Homo sapiens SNX22 (Sorting nexin-22)

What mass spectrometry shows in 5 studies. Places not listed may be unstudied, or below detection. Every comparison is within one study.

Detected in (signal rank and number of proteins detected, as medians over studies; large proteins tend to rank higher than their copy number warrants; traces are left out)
blood; rank 680 of 3400 (1 study)

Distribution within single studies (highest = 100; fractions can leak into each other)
COG-LL-402h cells 100, MHH-CALL-2 cells 77, RCH-ACV cells 76, MHH-CALL-3 cells 62, down to A3 cells 5

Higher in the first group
polychromatophilic stage vs late basophilic stage — FACS-sorted erythroid cells from in vitro differentiation of human CD34+ hematopoietic stem and progenitor cells — 1.6-fold (n=4)

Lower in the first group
EBV infection (2 days) vs uninfected — primary B cells isolated from human peripheral blood and cultured — 1.9-fold (n=3)
EBV infection (4 days) vs uninfected — primary B cells isolated from human peripheral blood and cultured — 1.9-fold (n=3)

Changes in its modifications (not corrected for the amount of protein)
S45 phosphorylation (Q96L94): 30 min anti-IgM stimulation vs unstimulated, both with DMSO solvent — human BL-2 Burkitt lymphoma cells — 1.6-fold higher (n=2)